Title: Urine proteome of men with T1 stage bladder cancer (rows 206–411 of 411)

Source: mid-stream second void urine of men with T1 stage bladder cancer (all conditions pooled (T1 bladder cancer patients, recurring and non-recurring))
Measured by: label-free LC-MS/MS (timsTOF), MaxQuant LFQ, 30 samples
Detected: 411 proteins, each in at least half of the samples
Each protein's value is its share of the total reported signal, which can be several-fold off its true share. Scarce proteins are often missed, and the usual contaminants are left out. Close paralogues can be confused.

Osteoclast associated Ig-like receptor (OSCAR): 0.042%, detected in 26 of 30; Alpha-enolase (ENO1): 0.042%, detected in 29 of 30; Thrombospondin-1 (THBS1): 0.041%, detected in 26 of 30; Tumor necrosis factor receptor superfamily member 14 (TNFRSF14): 0.041%, detected in 23 of 30; Calmodulin-3 (CALM3/CALM2/CALM1): 0.04%, detected in 19 of 30; Profilin-1 (PFN1): 0.04%; Sulfhydryl oxidase 1 (QSOX1): 0.04%, detected in 28 of 30; Complement factor H-related protein 1 (CFHR1): 0.039%, detected in 26 of 30; Maltase-glucoamylase (MGAM): 0.039%, detected in 27 of 30; Olfactomedin-4 (OLFM4): 0.039%; Apolipoprotein C-III (APOC3): 0.038%, detected in 20 of 30; Gamma-interferon-inducible lysosomal thiol reductase (IFI30): 0.038%, detected in 26 of 30; Histone H2B type 2-F (H2BC18/H2BC11/H2BC17/…): 0.038%, detected in 25 of 30; Glutathione hydrolase 1 proenzyme (GGT1/GGT2P/GGT3P): 0.038%, detected in 25 of 30; Amyloid-beta precursor protein (APP): 0.038%, detected in 27 of 30; 14-3-3 protein zeta/delta (YWHAZ): 0.038%, detected in 29 of 30; Arylsulfatase A (ARSA): 0.037%, detected in 29 of 30; Acid ceramidase (ASAH1): 0.037%; Growth/differentiation factor 15 (GDF15): 0.037%, detected in 23 of 30; Phosphatidylethanolamine-binding protein 1 (PEBP1): 0.037%, detected in 29 of 30.
N-acetylglucosamine-6-sulfatase (GNS): 0.037%, detected in 27 of 30; CD5 antigen-like (CD5L): 0.037%, detected in 28 of 30; Activin receptor type-1B (ACVR1B): 0.037%, detected in 18 of 30; CCN family member 3 (CCN3): 0.036%, detected in 25 of 30; Fibulin-5 (FBLN5): 0.036%, detected in 24 of 30; Collagen alpha-3(VI) chain (COL6A3): 0.036%, detected in 28 of 30; Glyceraldehyde-3-phosphate dehydrogenase (GAPDH): 0.036%; Beta-galactosidase (GLB1): 0.036%, detected in 25 of 30; Dermatopontin (DPT): 0.036%, detected in 24 of 30; Biotinidase (BTD): 0.035%, detected in 27 of 30; Low affinity immunoglobulin gamma Fc region receptor III-A (FCGR3A): 0.035%, detected in 25 of 30; Desmocollin-2 (DSC2): 0.035%, detected in 25 of 30; Apolipoprotein M (APOM): 0.035%, detected in 23 of 30; Gamma-glutamyl hydrolase (GGH): 0.034%, detected in 26 of 30; L-lactate dehydrogenase B chain (LDHB): 0.034%, detected in 28 of 30; SPARC-like protein 1 (SPARCL1): 0.034%, detected in 29 of 30; Collagen alpha-1(XVIII) chain (COL18A1): 0.034%, detected in 21 of 30; Ribonuclease T2 (RNASET2): 0.034%, detected in 27 of 30; Golgi membrane protein 1 (GOLM1): 0.033%, detected in 28 of 30; Histone H4 (H4C1): 0.033%, detected in 20 of 30.
Triosephosphate isomerase (TPI1): 0.032%; Matrix remodeling-associated protein 8 (MXRA8): 0.032%, detected in 23 of 30; Napsin-A (NAPSA): 0.032%, detected in 24 of 30; CMRF35-like molecule 8 (CD300A): 0.032%, detected in 20 of 30; Fatty acid-binding protein 5 (FABP5): 0.032%, detected in 22 of 30; Immunoglobulin kappa variable 1-27 (IGKV1-27): 0.031%, detected in 26 of 30; ICOS ligand (ICOSLG): 0.03%, detected in 24 of 30; Prothymosin alpha (PTMA): 0.03%, detected in 17 of 30; Platelet glycoprotein VI (GP6): 0.029%, detected in 24 of 30; Serum paraoxonase/arylesterase 1 (PON1): 0.029%, detected in 24 of 30; Serum amyloid P-component (APCS): 0.029%, detected in 19 of 30; Peroxiredoxin-1 (PRDX1): 0.029%, detected in 25 of 30; Glutathione S-transferase P (GSTP1): 0.028%, detected in 23 of 30; Hemoglobin subunit delta (HBD): 0.028%, detected in 25 of 30; Carbonic anhydrase 1 (CA1): 0.028%, detected in 28 of 30; Complement C1r subcomponent-like protein (C1RL): 0.028%, detected in 25 of 30; Tenascin-X (TNXB): 0.028%, detected in 24 of 30; Neuronal growth regulator 1 (NEGR1): 0.028%, detected in 27 of 30; Complement C1q subcomponent subunit C (C1QC): 0.027%, detected in 23 of 30; Lysozyme C (LYZ): 0.027%, detected in 26 of 30.
Glutathione peroxidase 3 (GPX3): 0.027%, detected in 24 of 30; Alpha-2-antiplasmin (SERPINF2): 0.027%, detected in 27 of 30; Immunoglobulin lambda variable 3-25 (IGLV3-25/IGLV3-27/IGLV3-16): 0.027%, detected in 18 of 30; Peptidyl-prolyl cis-trans isomerase A (PPIA): 0.027%, detected in 26 of 30; Complement component C6 (C6): 0.026%; Coagulation factor XII (F12): 0.026%, detected in 27 of 30; Complement C5 (C5): 0.025%, detected in 29 of 30; CCN family member 5 (CCN5): 0.025%, detected in 23 of 30; Tropomyosin alpha-3 chain (TPM3): 0.025%, detected in 17 of 30; Cystatin-M (CST6): 0.025%, detected in 28 of 30; Ciliary neurotrophic factor receptor subunit alpha (CNTFR): 0.025%, detected in 21 of 30; Ly6/PLAUR domain-containing protein 3 (LYPD3): 0.024%, detected in 23 of 30; Immunoglobulin kappa variable 1-5 (IGKV1-5): 0.024%, detected in 19 of 30; Nectin cell adhesion molecule 2 (NECTIN2): 0.024%, detected in 25 of 30; Pro-cathepsin H (CTSH): 0.024%, detected in 23 of 30; 6-phosphogluconolactonase (PGLS): 0.024%, detected in 28 of 30; Dipeptidyl peptidase 4 (DPP4): 0.024%, detected in 24 of 30; T-cell antigen CD7 (CD7): 0.024%, detected in 17 of 30; Ezrin (EZR): 0.024%, detected in 25 of 30; Keratin, type I cytoskeletal 19 (KRT19): 0.023%, detected in 24 of 30.
Cadherin-2 (CDH2): 0.023%, detected in 26 of 30; Vitamin K-dependent protein S (PROS1): 0.022%, detected in 28 of 30; Carboxypeptidase M (CPM): 0.022%, detected in 23 of 30; Immunoglobulin superfamily member 8 (IGSF8): 0.022%, detected in 25 of 30; Complement component C8 alpha chain (C8A): 0.022%, detected in 28 of 30; Cathepsin Z (CTSZ): 0.022%, detected in 19 of 30; Angiopoietin-related protein 2 (ANGPTL2): 0.022%, detected in 26 of 30; Urokinase-type plasminogen activator (PLAU): 0.02%, detected in 25 of 30; Extracellular superoxide dismutase [Cu-Zn] (SOD3): 0.02%, detected in 22 of 30; Superoxide dismutase [Cu-Zn] (SOD1): 0.02%, detected in 17 of 30; Fructose-bisphosphate aldolase A (ALDOA): 0.02%, detected in 29 of 30; Cell adhesion molecule 1 (CADM1): 0.02%, detected in 21 of 30; Complement C1q subcomponent subunit B (C1QB): 0.019%, detected in 19 of 30; Migration and invasion enhancer 1 (MIEN1): 0.019%, detected in 20 of 30; Beta-hexosaminidase subunit beta (HEXB): 0.019%, detected in 27 of 30; Insulin-like growth factor-binding protein 2 (IGFBP2): 0.019%, detected in 23 of 30; Pancreatic adenocarcinoma up-regulated factor (ZG16B): 0.019%, detected in 15 of 30; Peroxiredoxin-2 (PRDX2): 0.019%; Plasma kallikrein (KLKB1): 0.019%, detected in 26 of 30; Keratin, type II cytoskeletal 8 (KRT8): 0.018%, detected in 24 of 30.
Heat shock 70 kDa protein 1B (HSPA1B/HSPA1A): 0.018%, detected in 23 of 30; Immunoglobulin kappa variable 1-17 (IGKV1-17): 0.018%, detected in 18 of 30; Complement component C8 gamma chain (C8G): 0.018%, detected in 23 of 30; Sialate O-acetylesterase (SIAE): 0.018%, detected in 21 of 30; Pyruvate kinase PKM (PKM): 0.018%, detected in 29 of 30; Phosphoglycerate kinase 1 (PGK1): 0.017%, detected in 23 of 30; Probable serine carboxypeptidase CPVL (CPVL): 0.017%, detected in 24 of 30; Tenascin (TNC): 0.017%, detected in 21 of 30; Twisted gastrulation protein homolog 1 (TWSG1): 0.017%, detected in 22 of 30; Keratin, type II cytoskeletal 7 (KRT7): 0.016%, detected in 17 of 30; Insulin-like growth factor-binding protein 3 (IGFBP3): 0.016%; Dipeptidyl peptidase 2 (DPP7): 0.016%, detected in 24 of 30; A0A2R8Y4Z1: 0.016%, detected in 28 of 30; Alpha-actinin-1 (ACTN1): 0.015%, detected in 23 of 30; Transgelin-2 (TAGLN2): 0.015%, detected in 28 of 30; Calreticulin (CALR): 0.015%, detected in 26 of 30; EGF-containing fibulin-like extracellular matrix protein 2 (EFEMP2): 0.015%, detected in 18 of 30; Coagulation factor XIII B chain (F13B): 0.015%, detected in 26 of 30; Procathepsin L (CTSL): 0.015%, detected in 17 of 30; Immunoglobulin lambda variable 6-57 (IGLV6-57): 0.015%, detected in 16 of 30.
C-type lectin domain family 14 member A (CLEC14A): 0.015%, detected in 21 of 30; Endothelial cell-selective adhesion molecule (ESAM): 0.015%, detected in 24 of 30; Apolipoprotein(a) (LPA): 0.015%, detected in 18 of 30; Collagen alpha-1(XII) chain (COL12A1): 0.015%, detected in 26 of 30; Poliovirus receptor (PVR): 0.014%, detected in 24 of 30; Heat shock cognate 71 kDa protein (HSPA8): 0.014%, detected in 20 of 30; Cysteine-rich secretory protein 3 (CRISP3): 0.014%, detected in 23 of 30; Complement component C8 beta chain (C8B): 0.014%, detected in 21 of 30; Fibulin-2 (FBLN2): 0.014%, detected in 20 of 30; Filamin-A (FLNA): 0.014%, detected in 20 of 30; Alpha-N-acetylgalactosaminidase (NAGA): 0.013%, detected in 18 of 30; Lysosomal Pro-X carboxypeptidase (PRCP): 0.013%, detected in 20 of 30; Lysosomal acid phosphatase (ACP2): 0.013%, detected in 27 of 30; Annexin A1 (ANXA1): 0.013%, detected in 25 of 30; Protein HEG homolog 1 (HEG1): 0.013%, detected in 23 of 30; Bile salt-activated lipase (CEL): 0.013%, detected in 19 of 30; Carboxypeptidase Q (CPQ): 0.013%, detected in 24 of 30; Betaine--homocysteine S-methyltransferase 1 (BHMT): 0.013%, detected in 24 of 30; Putative protein-lysine deacylase ABHD14B (ABHD14B): 0.013%, detected in 18 of 30; Tissue alpha-L-fucosidase (FUCA1): 0.012%, detected in 18 of 30.
Receptor-type tyrosine-protein phosphatase gamma (PTPRG): 0.012%, detected in 18 of 30; Peroxiredoxin-6 (PRDX6): 0.012%, detected in 21 of 30; 14-3-3 protein beta/alpha (YWHAB): 0.012%, detected in 20 of 30; Opioid-binding protein/cell adhesion molecule (OPCML): 0.012%, detected in 19 of 30; Cadherin-11 (CDH11): 0.012%, detected in 19 of 30; Inter-alpha-trypsin inhibitor heavy chain H3 (ITIH3): 0.012%, detected in 20 of 30; Alpha-amylase 1A (AMY1A/AMY1C/AMY1B): 0.012%, detected in 18 of 30; Neprilysin (MME): 0.011%, detected in 21 of 30; Fructose-bisphosphate aldolase B (ALDOB): 0.011%, detected in 25 of 30; L-lactate dehydrogenase A chain (LDHA): 0.01%, detected in 17 of 30; Protein CutA (CUTA): 0.01%, detected in 16 of 30; Sushi domain-containing protein 2 (SUSD2): 0.01%, detected in 19 of 30; Thrombomodulin (THBD): 0.01%, detected in 18 of 30; Cadherin-related family member 2 (CDHR2): 0.01%, detected in 22 of 30; Protein FAM3C (FAM3C): 0.01%, detected in 24 of 30; Alpha-galactosidase A (GLA): 0.01%, detected in 18 of 30; Beta-microseminoprotein (MSMB): 0.0099%, detected in 17 of 30; Xaa-Pro aminopeptidase 2 (XPNPEP2): 0.0099%, detected in 18 of 30; Eukaryotic translation initiation factor 6 (EIF6): 0.0099%, detected in 21 of 30; Chondroitin sulfate proteoglycan 4 (CSPG4): 0.0099%, detected in 15 of 30.
Mannosyl-oligosaccharide 1,2-alpha-mannosidase IA (MAN1A1): 0.0098%, detected in 18 of 30; Dipeptidase 1 (DPEP1): 0.0098%, detected in 21 of 30; Prominin-1 (PROM1): 0.0098%, detected in 19 of 30; Metalloproteinase inhibitor 1 (TIMP1): 0.0096%, detected in 19 of 30; Rab GDP dissociation inhibitor beta (GDI2): 0.0096%, detected in 22 of 30; Brain acid soluble protein 1 (BASP1): 0.0091%, detected in 25 of 30; Cofilin-1 (CFL1/CFL2): 0.0091%, detected in 21 of 30; Secretogranin-1 (CHGB): 0.0091%, detected in 19 of 30; Hyaluronidase-1 (HYAL1): 0.009%, detected in 15 of 30; Pappalysin-2 (PAPPA2): 0.0089%, detected in 25 of 30; Apolipoprotein L1 (APOL1): 0.0088%, detected in 19 of 30; Collagen alpha-2(VI) chain (COL6A2): 0.0081%, detected in 15 of 30; Ephrin type-B receptor 4 (EPHB4): 0.0081%, detected in 18 of 30; Laminin subunit gamma-1 (LAMC1): 0.0079%, detected in 21 of 30; Protein disulfide-isomerase (P4HB): 0.0078%, detected in 20 of 30; Basal cell adhesion molecule (BCAM): 0.0078%, detected in 18 of 30; Carboxypeptidase B2 (CPB2): 0.0075%, detected in 20 of 30; Aminoacylase-1 (ACY1): 0.0075%, detected in 16 of 30; Factor VII-activating protease (HABP2): 0.0073%, detected in 17 of 30; Fructose-1,6-bisphosphatase 1 (FBP1): 0.0073%, detected in 15 of 30.
Complement factor D (CFD): 0.0072%, detected in 15 of 30; Transforming growth factor-beta-induced protein ig-h3 (TGFBI): 0.0071%, detected in 19 of 30; 14 kDa phosphohistidine phosphatase (PHPT1): 0.0071%, detected in 15 of 30; Glutathione hydrolase 6 (GGT6): 0.0069%, detected in 20 of 30; Cell surface glycoprotein MUC18 (MCAM): 0.0066%, detected in 15 of 30; Cytosolic non-specific dipeptidase (CNDP2): 0.0057%, detected in 15 of 30; IgGFc-binding protein (FCGBP): 0.0054%, detected in 26 of 30; Ephrin type-A receptor 7 (EPHA7): 0.0054%, detected in 15 of 30; Putative hydrolase DDAH2 (DDAH2): 0.0054%, detected in 16 of 30; Ficolin-2 (FCN2): 0.0054%, detected in 15 of 30; Latent-transforming growth factor beta-binding protein 1 (LTBP1): 0.0053%, detected in 15 of 30; 6-phosphogluconate dehydrogenase, decarboxylating (PGD): 0.0051%, detected in 15 of 30; Catalase (CAT): 0.005%, detected in 25 of 30; Salivary acidic proline-rich phosphoprotein 1/2 (PRH1): 0.005%, detected in 15 of 30; Cytidine deaminase (CDA): 0.005%, detected in 15 of 30; Resistin (RETN): 0.0049%, detected in 25 of 30; Matrix metalloproteinase-9 (MMP9): 0.0046%, detected in 28 of 30; Podocalyxin (PODXL): 0.0042%, detected in 17 of 30; Protein-glutamine gamma-glutamyltransferase 4 (TGM4): 0.0039%, detected in 17 of 30; Myeloperoxidase (MPO): 0.0035%, detected in 25 of 30.
Guanylin (GUCA2A): 0.003%, detected in 17 of 30; Plastin-2 (LCP1): 0.0029%, detected in 26 of 30; Insulin-like growth factor-binding protein complex acid labile subunit (IGFALS): 0.0028%, detected in 15 of 30; Cathelicidin antimicrobial peptide (CAMP): 0.0024%, detected in 23 of 30; Neutrophil collagenase (MMP8): 0.0011%, detected in 16 of 30; Semenogelin-2 (SEMG2): 0.000043%, detected in 17 of 30.